# C4B63_18g305 (Putative ADP-ribosylation factor-like protein), Trypanosoma cruzi

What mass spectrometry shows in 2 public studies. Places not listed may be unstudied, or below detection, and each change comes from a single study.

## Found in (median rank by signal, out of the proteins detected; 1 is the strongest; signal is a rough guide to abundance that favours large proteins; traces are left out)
• cultured cells (Trypanosoma cruzi with Rattus norvegicus); no. 930 of 3100 (1 study)
• trypomastigotes; no. 880 of 2300 (1 study)
• cultured cells; no. 1600 of 3200 (1 study)

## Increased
• metacyclic trypomastigotes vs epimastigotes [Trypanosoma cruzi Sylvio X10 metacyclic trypomastigotes purified from culture vs Trypanosoma cruzi Sylvio X10 epimastigotes from axenic culture]: 1.5x (n=4)
• amastigotes vs epimastigotes [Trypanosoma cruzi Sylvio X10 amastigotes purified from infected H9-C2 cardiomyocyte cultures vs Trypanosoma cruzi Sylvio X10 epimastigotes from axenic culture]: 2.3x (n=4)
• cell-derived trypomastigotes vs epimastigotes [Trypanosoma cruzi Sylvio X10 cell culture-derived trypomastigotes from infected H9-C2 cardiomyocyte cultures vs Trypanosoma cruzi Sylvio X10 epimastigotes from axenic culture]: 2x (n=4)